# Creatine kinase B-type (CKB) in Oryctolagus cuniculus

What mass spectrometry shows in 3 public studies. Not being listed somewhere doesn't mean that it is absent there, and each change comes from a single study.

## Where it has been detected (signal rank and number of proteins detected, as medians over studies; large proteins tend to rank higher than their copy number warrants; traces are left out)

adipose-derived mesenchymal stem cells: no. 44 of 1800 (1 study)
heart left ventricle: no. 500 of 4300 (1 study)

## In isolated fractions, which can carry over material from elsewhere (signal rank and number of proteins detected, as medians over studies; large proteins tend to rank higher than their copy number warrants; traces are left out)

brain, extracellular vesicles: no. 22 of 1600 (1 study)